# Amino acids, glucose and lactate in red-cell-based perfusion fluid before normothermic perfusion of human brain-death donor kidneys

Human kidneys donated after brain death but declined for transplantation were cold-stored in IGL-1 solution, flushed with Ringer's solution and then perfused at body temperature with a perfusate based on red blood cells. This sample was taken before the kidney was connected to the circuit, so it reflects the starting perfusion fluid rather than anything the kidney has released or taken up. A targeted LC-MS panel measured glucose, lactate and a set of amino acids.

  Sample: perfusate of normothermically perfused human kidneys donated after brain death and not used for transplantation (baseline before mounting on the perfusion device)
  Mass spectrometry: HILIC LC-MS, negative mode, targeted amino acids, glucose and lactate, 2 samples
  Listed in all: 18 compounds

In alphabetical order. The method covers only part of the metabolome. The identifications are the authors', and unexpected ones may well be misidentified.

  Alanine
  Arginine
  Asparagine
  Glucose
  Glutamic acid
  Glutamine
  Glycine
  Lactic acid
  Leucine or Isoleucine
  Methionine
  Ornithine
  Phenylalanine
  Proline
  Serine
  Threonine
  Tryptophan
  Tyrosine
  Valine

This is the perfusion fluid before it has passed through any kidney, so it serves as the reference point for later time points rather than as a description of kidney metabolism.